**Proteins in whole lung of mice with MRSA pneumonia, CUL4B-deficient and wild-type pooled (1 to 142 of 5681)**

Whole lungs were taken from mice infected through the airways with a community-acquired methicillin-resistant Staphylococcus aureus (MRSA) strain. Both CUL4B-deficient and wild-type animals are included and treated together here. CUL4B is a cullin scaffold of an E3 ubiquitin ligase complex, and the study links it to inflammasome activation and macrophage cell death during S. aureus infection.

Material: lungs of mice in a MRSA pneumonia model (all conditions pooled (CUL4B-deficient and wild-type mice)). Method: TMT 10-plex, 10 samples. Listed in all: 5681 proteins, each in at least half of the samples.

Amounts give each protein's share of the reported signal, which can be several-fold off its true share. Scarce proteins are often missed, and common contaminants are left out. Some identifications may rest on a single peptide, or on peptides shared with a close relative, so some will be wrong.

{"rank": 1, "symbol": "Ahnak", "protein": "AHNAK nucleoprotein (desmoyokin)", "abundance (%)": 1.5}
{"rank": 2, "symbol": "Hbb-bs", "protein": "Beta-globin", "abundance (%)": 0.99}
{"rank": 3, "symbol": "Myh9", "protein": "Myosin-9", "abundance (%)": 0.73}
{"rank": 4, "symbol": "Flna", "protein": "Filamin, alpha", "abundance (%)": 0.68}
{"rank": 5, "symbol": "Tln1", "protein": "Talin-1", "abundance (%)": 0.53}
{"rank": 6, "symbol": "Hba-a1", "protein": "Alpha globin 1", "abundance (%)": 0.52}
{"rank": 7, "symbol": "Fasn", "protein": "Fatty acid synthase", "abundance (%)": 0.48}
{"rank": 8, "symbol": "Vcl", "protein": "Vinculin", "abundance (%)": 0.48}
{"rank": 9, "symbol": "Cbr2", "protein": "Carbonyl reductase [NADPH] 2", "abundance (%)": 0.48}
{"rank": 10, "symbol": "Actb", "protein": "Actin, cytoplasmic 1", "abundance (%)": 0.44}
{"rank": 11, "symbol": "Tf", "protein": "Serotransferrin", "abundance (%)": 0.44}
{"rank": 12, "symbol": "C3", "protein": "Complement C3", "abundance (%)": 0.42}
{"rank": 13, "symbol": "Pzp", "protein": "Pregnancy zone protein", "abundance (%)": 0.41}
{"rank": 14, "symbol": "Myh11", "protein": "Myosin-11", "abundance (%)": 0.34}
{"rank": 15, "symbol": "Sptan1", "protein": "Spectrin alpha chain, non-erythrocytic 1", "abundance (%)": 0.33}
{"rank": 16, "symbol": "Hspa8", "protein": "Heat shock cognate 71 kDa protein", "abundance (%)": 0.33}
{"rank": 17, "symbol": "Dync1h1", "protein": "Cytoplasmic dynein 1 heavy chain 1", "abundance (%)": 0.33}
{"rank": 18, "symbol": "Msn", "protein": "Moesin", "abundance (%)": 0.32}
{"rank": 19, "symbol": "Macf1", "protein": "Microtubule-actin cross-linking factor 1", "abundance (%)": 0.31}
{"rank": 20, "symbol": "Ltf", "protein": "Lactotransferrin", "abundance (%)": 0.31}
{"rank": 21, "symbol": "Gapdh", "protein": "Glyceraldehyde-3-phosphate dehydrogenase", "abundance (%)": 0.3}
{"rank": 22, "symbol": "Selenbp1", "protein": "Methanethiol oxidase", "abundance (%)": 0.29}
{"rank": 23, "symbol": "Hsp90ab1", "protein": "Heat shock protein HSP 90-beta", "abundance (%)": 0.28}
{"rank": 24, "symbol": "Tubb4b", "protein": "Tubulin beta-4B chain", "abundance (%)": 0.27}
{"rank": 25, "symbol": "Eno1", "protein": "Alpha-enolase", "abundance (%)": 0.27}
{"rank": 26, "symbol": "Plec", "protein": "Plectin", "abundance (%)": 0.27}
{"rank": 27, "symbol": "Aldh1a1", "protein": "Aldehyde dehydrogenase 1A1", "abundance (%)": 0.26}
{"rank": 28, "symbol": "Eef2", "protein": "Elongation factor 2", "abundance (%)": 0.26}
{"rank": 29, "symbol": "Serpina3k", "protein": "Serine protease inhibitor A3K", "abundance (%)": 0.26}
{"rank": 30, "symbol": "Vim", "protein": "Vimentin", "abundance (%)": 0.25}
{"rank": 31, "symbol": "Prdx6", "protein": "Peroxiredoxin-6", "abundance (%)": 0.25}
{"rank": 32, "symbol": "Lcp1", "protein": "Plastin-2", "abundance (%)": 0.25}
{"rank": 33, "symbol": "Iqgap1", "protein": "Ras GTPase-activating-like protein IQGAP1", "abundance (%)": 0.24}
{"rank": 34, "symbol": "Aldh2", "protein": "Aldehyde dehydrogenase, mitochondrial", "abundance (%)": 0.24}
{"rank": 35, "symbol": "Cltc", "protein": "Clathrin heavy chain 1", "abundance (%)": 0.24}
{"rank": 36, "symbol": "Mug1", "protein": "Murinoglobulin-1", "abundance (%)": 0.24}
{"rank": 37, "symbol": "Tkt", "protein": "Transketolase", "abundance (%)": 0.23}
{"rank": 38, "symbol": "Sec14l3", "protein": "SEC14-like 3 (S. cerevisiae)", "abundance (%)": 0.23}
{"rank": 39, "symbol": "Pkm", "protein": "Pyruvate kinase PKM", "abundance (%)": 0.23}
{"rank": 40, "symbol": "Flnb", "protein": "Filamin-B", "abundance (%)": 0.23}
{"rank": 41, "symbol": "Tuba1c", "protein": "Tubulin alpha-1C chain", "abundance (%)": 0.23}
{"rank": 42, "symbol": "Hspa5", "protein": "Endoplasmic reticulum chaperone BiP", "abundance (%)": 0.22}
{"rank": 43, "symbol": "Vcp", "protein": "Transitional endoplasmic reticulum ATPase", "abundance (%)": 0.22}
{"rank": 44, "symbol": "Hsp90b1", "protein": "Endoplasmin", "abundance (%)": 0.22}
{"rank": 45, "symbol": "Sptbn1", "protein": "Spectrin beta chain, non-erythrocytic 1", "abundance (%)": 0.22}
{"rank": 46, "symbol": "Eef1a1", "protein": "Elongation factor 1-alpha 1", "abundance (%)": 0.21}
{"rank": 47, "symbol": "P4hb", "protein": "Protein disulfide-isomerase", "abundance (%)": 0.21}
{"rank": 48, "symbol": "Hspa4", "protein": "Heat shock 70 kDa protein 4", "abundance (%)": 0.21}
{"rank": 49, "symbol": "Anxa1", "protein": "Annexin A1", "abundance (%)": 0.21}
{"rank": 50, "symbol": "Acly", "protein": "ATP-citrate synthase", "abundance (%)": 0.2}
{"rank": 51, "symbol": "S100a9", "protein": "Protein S100-A9", "abundance (%)": 0.2}
{"rank": 52, "symbol": "Alb", "protein": "Albumin", "abundance (%)": 0.2}
{"rank": 53, "symbol": "Pdia3", "protein": "Protein disulfide-isomerase A3", "abundance (%)": 0.19}
{"rank": 54, "symbol": "Anxa5", "protein": "Annexin A5", "abundance (%)": 0.19}
{"rank": 55, "symbol": "Hpx", "protein": "Hemopexin", "abundance (%)": 0.19}
{"rank": 56, "symbol": "Ces1d", "protein": "Carboxylesterase 1D", "abundance (%)": 0.19}
{"rank": 57, "symbol": "Hp", "protein": "Haptoglobin", "abundance (%)": 0.19}
{"rank": 58, "symbol": "Dpysl2", "protein": "Dihydropyrimidinase-related protein 2", "abundance (%)": 0.19}
{"rank": 59, "symbol": "Cfl1", "protein": "Cofilin-1", "abundance (%)": 0.18}
{"rank": 60, "symbol": "Aldoa", "protein": "Fructose-bisphosphate aldolase", "abundance (%)": 0.18}
{"rank": 61, "symbol": "Gdi2", "protein": "Rab GDP dissociation inhibitor beta", "abundance (%)": 0.18}
{"rank": 62, "symbol": "Apoa1", "protein": "Apolipoprotein A-I", "abundance (%)": 0.18}
{"rank": 63, "symbol": "Ppia", "protein": "Peptidyl-prolyl cis-trans isomerase A", "abundance (%)": 0.18}
{"rank": 64, "symbol": "Chil3", "protein": "Chitinase-like protein 3", "abundance (%)": 0.18}
{"rank": 65, "symbol": "Tpm1", "protein": "Tropomyosin alpha-1 chain", "abundance (%)": 0.17}
{"rank": 66, "symbol": "Lta4h", "protein": "Leukotriene A-4 hydrolase", "abundance (%)": 0.17}
{"rank": 67, "symbol": "Ncl", "protein": "Nucleolin", "abundance (%)": 0.17}
{"rank": 68, "symbol": "Atp5f1b", "protein": "ATP synthase F(1) complex catalytic subunit beta, mitochondrial", "abundance (%)": 0.16}
{"rank": 69, "symbol": "Cp", "protein": "Ceruloplasmin", "abundance (%)": 0.16}
{"rank": 70, "symbol": "Gstm2", "protein": "Glutathione S-transferase Mu 2", "abundance (%)": 0.16}
{"rank": 71, "symbol": "Mdh2", "protein": "Malate dehydrogenase, mitochondrial", "abundance (%)": 0.16}
{"rank": 72, "symbol": "Pgd", "protein": "6-phosphogluconate dehydrogenase, decarboxylating", "abundance (%)": 0.16}
{"rank": 73, "symbol": "Actn4", "protein": "Alpha-actinin-4", "abundance (%)": 0.16}
{"rank": 74, "symbol": "Gpi", "protein": "Glucose-6-phosphate isomerase", "abundance (%)": 0.15}
{"rank": 75, "symbol": "Idh1", "protein": "Isocitrate dehydrogenase [NADP] cytoplasmic", "abundance (%)": 0.15}
{"rank": 76, "symbol": "Myh10", "protein": "Myosin-10", "abundance (%)": 0.15}
{"rank": 77, "symbol": "Uba1", "protein": "Ubiquitin-like modifier-activating enzyme 1", "abundance (%)": 0.15}
{"rank": 78, "symbol": "Ogdh", "protein": "2-oxoglutarate dehydrogenase complex component E1", "abundance (%)": 0.15}
{"rank": 79, "symbol": "Map4", "protein": "Microtubule-associated protein 4", "abundance (%)": 0.15}
{"rank": 80, "symbol": "Prdx1", "protein": "Peroxiredoxin-1", "abundance (%)": 0.14}
{"rank": 81, "symbol": "Coro1a", "protein": "Coronin-1A", "abundance (%)": 0.14}
{"rank": 82, "symbol": "Inmt", "protein": "Indolethylamine N-methyltransferase", "abundance (%)": 0.14}
{"rank": 83, "symbol": "Pcx", "protein": "Pyruvate carboxylase", "abundance (%)": 0.14}
{"rank": 84, "symbol": "Tagln2", "protein": "Transgelin-2", "abundance (%)": 0.14}
{"rank": 85, "symbol": "Tns1", "protein": "Tensin-1", "abundance (%)": 0.14}
{"rank": 86, "symbol": "Serpina1d", "protein": "Alpha-1-antitrypsin 1-4", "abundance (%)": 0.14}
{"rank": 87, "symbol": "Aco2", "protein": "Aconitate hydratase, mitochondrial", "abundance (%)": 0.14}
{"rank": 88, "symbol": "Prdx5", "protein": "Peroxiredoxin-5, mitochondrial", "abundance (%)": 0.14}
{"rank": 89, "symbol": "Xdh", "protein": "Xanthine dehydrogenase/oxidase", "abundance (%)": 0.14}
{"rank": 90, "symbol": "Pgk1", "protein": "Phosphoglycerate kinase 1", "abundance (%)": 0.14}
{"rank": 91, "symbol": "Pygl", "protein": "Glycogen phosphorylase, liver form", "abundance (%)": 0.13}
{"rank": 92, "symbol": "Serpinb1a", "protein": "Leukocyte elastase inhibitor A", "abundance (%)": 0.13}
{"rank": 93, "symbol": "Calr", "protein": "Calreticulin", "abundance (%)": 0.13}
{"rank": 94, "symbol": "Dstn", "protein": "Destrin", "abundance (%)": 0.13}
{"rank": 95, "symbol": "Fgb", "protein": "Fibrinogen beta chain", "abundance (%)": 0.13}
{"rank": 96, "symbol": "Hspd1", "protein": "60 kDa heat shock protein, mitochondrial", "abundance (%)": 0.13}
{"rank": 97, "symbol": "Gc", "protein": "Vitamin D-binding protein", "abundance (%)": 0.13}
{"rank": 98, "symbol": "Cfh", "protein": "Complement factor H", "abundance (%)": 0.13}
{"rank": 99, "symbol": "Stip1", "protein": "Stress-induced-phosphoprotein 1", "abundance (%)": 0.13}
{"rank": 100, "symbol": "Hnrnpu", "protein": "Heterogeneous nuclear ribonucleoprotein U", "abundance (%)": 0.13}
{"rank": 101, "symbol": "Ager", "protein": "Advanced glycosylation end product-specific receptor", "abundance (%)": 0.13}
{"rank": 102, "symbol": "Ywhaz", "protein": "14-3-3 protein zeta/delta", "abundance (%)": 0.13}
{"rank": 103, "symbol": "Myh6", "protein": "Myosin-6", "abundance (%)": 0.12}
{"rank": 104, "symbol": "Eprs1", "protein": "Bifunctional glutamate/proline--tRNA ligase", "abundance (%)": 0.12}
{"rank": 105, "symbol": "Pdia4", "protein": "Protein disulfide-isomerase A4", "abundance (%)": 0.12}
{"rank": 106, "symbol": "Gstm1", "protein": "Glutathione S-transferase Mu 1", "abundance (%)": 0.12}
{"rank": 107, "symbol": "Pygm", "protein": "Glycogen phosphorylase, muscle form", "abundance (%)": 0.12}
{"rank": 108, "symbol": "Atp5f1a", "protein": "ATP synthase F(1) complex subunit alpha, mitochondrial", "abundance (%)": 0.12}
{"rank": 109, "symbol": "Apoa4", "protein": "Apolipoprotein A-IV", "abundance (%)": 0.12}
{"rank": 110, "symbol": "Taldo1", "protein": "Transaldolase", "abundance (%)": 0.12}
{"rank": 111, "symbol": "Ywhae", "protein": "14-3-3 protein epsilon", "abundance (%)": 0.12}
{"rank": 112, "symbol": "Pls3", "protein": "Plastin-3", "abundance (%)": 0.12}
{"rank": 113, "symbol": "Wdr1", "protein": "WD repeat-containing protein 1", "abundance (%)": 0.12}
{"rank": 114, "symbol": "Hspa9", "protein": "Stress-70 protein, mitochondrial", "abundance (%)": 0.12}
{"rank": 115, "symbol": "Cct8", "protein": "T-complex protein 1 subunit theta", "abundance (%)": 0.12}
{"rank": 116, "symbol": "Rps27a", "protein": "Ubiquitin-ribosomal protein eS31 fusion protein", "abundance (%)": 0.12}
{"rank": 117, "symbol": "Ehd4", "protein": "EH domain-containing protein 4", "abundance (%)": 0.12}
{"rank": 118, "symbol": "Akap12", "protein": "A-kinase anchor protein 12", "abundance (%)": 0.12}
{"rank": 119, "symbol": "Ckm", "protein": "Creatine kinase M-type", "abundance (%)": 0.12}
{"rank": 120, "symbol": "Hsp90aa1", "protein": "Heat shock protein HSP 90-alpha", "abundance (%)": 0.12}
{"rank": 121, "symbol": "Gsn", "protein": "Gelsolin", "abundance (%)": 0.12}
{"rank": 122, "symbol": "Ldha", "protein": "L-lactate dehydrogenase", "abundance (%)": 0.12}
{"rank": 123, "symbol": "Ehd1", "protein": "EH domain-containing protein 1", "abundance (%)": 0.12}
{"rank": 124, "symbol": "Acaa2", "protein": "3-ketoacyl-CoA thiolase, mitochondrial", "abundance (%)": 0.11}
{"rank": 125, "symbol": "Krt8", "protein": "Keratin, type II cytoskeletal 8", "abundance (%)": 0.11}
{"rank": 126, "symbol": "Actr3", "protein": "Actin-related protein 3", "abundance (%)": 0.11}
{"rank": 127, "symbol": "Idh2", "protein": "Isocitrate dehydrogenase [NADP], mitochondrial", "abundance (%)": 0.11}
{"rank": 128, "symbol": "Tagln", "protein": "Transgelin", "abundance (%)": 0.11}
{"rank": 129, "symbol": "Txn", "protein": "Thioredoxin", "abundance (%)": 0.11}
{"rank": 130, "symbol": "Glud1", "protein": "Glutamate dehydrogenase 1, mitochondrial", "abundance (%)": 0.11}
{"rank": 131, "symbol": "Ehd2", "protein": "EH domain-containing protein 2", "abundance (%)": 0.11}
{"rank": 132, "symbol": "Cap1", "protein": "Adenylyl cyclase-associated protein 1", "abundance (%)": 0.11}
{"rank": 133, "symbol": "Anxa3", "protein": "Annexin A3", "abundance (%)": 0.11}
{"rank": 134, "symbol": "Lrp1", "protein": "Prolow-density lipoprotein receptor-related protein 1", "abundance (%)": 0.11}
{"rank": 135, "symbol": "S100a8", "protein": "Protein S100-A8", "abundance (%)": 0.11}
{"rank": 136, "symbol": "Ahcy", "protein": "Adenosylhomocysteinase", "abundance (%)": 0.11}
{"rank": 137, "symbol": "Mylk", "protein": "Myosin light chain kinase, smooth muscle", "abundance (%)": 0.11}
{"rank": 138, "symbol": "Samhd1", "protein": "Deoxynucleoside triphosphate triphosphohydrolase SAMHD1", "abundance (%)": 0.11}
{"rank": 139, "symbol": "Myh14", "protein": "Myosin-14", "abundance (%)": 0.11}
{"rank": 140, "symbol": "Fermt2", "protein": "Fermitin family homolog 2", "abundance (%)": 0.11}
{"rank": 141, "symbol": "Fhl1", "protein": "Four and a half LIM domains protein 1", "abundance (%)": 0.11}
{"rank": 142, "symbol": "Plg", "protein": "Plasminogen", "abundance (%)": 0.11}

Hemoglobin chains and plasma proteins such as serotransferrin, complement C3, pregnancy zone protein and murinoglobulin-1 rank high because lung tissue holds a lot of blood. Carbonyl reductase 2 and SEC14-like 3, which are abundant in the mouse airway epithelium, are also near the top. Lactotransferrin and S100-A9 come from neutrophils, which fits a lung responding to bacterial infection.